## PF3D7_1406700 (Vacuolar protein sorting-associated protein 29), Plasmodium falciparum

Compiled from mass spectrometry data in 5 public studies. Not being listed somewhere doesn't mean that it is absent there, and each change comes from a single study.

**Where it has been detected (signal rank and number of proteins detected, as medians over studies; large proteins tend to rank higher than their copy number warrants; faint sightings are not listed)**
• asexual blood stage (Plasmodium falciparum with Homo sapiens) [rank 1000 of 5900 (1 study)]
• stage V gametocytes [rank 700 of 2300 (1 study)]
• cultured cells [rank 1000 of 3800 (2 studies, 610 to 1400)]
• gametocytes [rank 1400 of 4300 (1 study)]
• cultured cells (Plasmodium falciparum with Homo sapiens) [rank 1700 of 2500 (1 study)]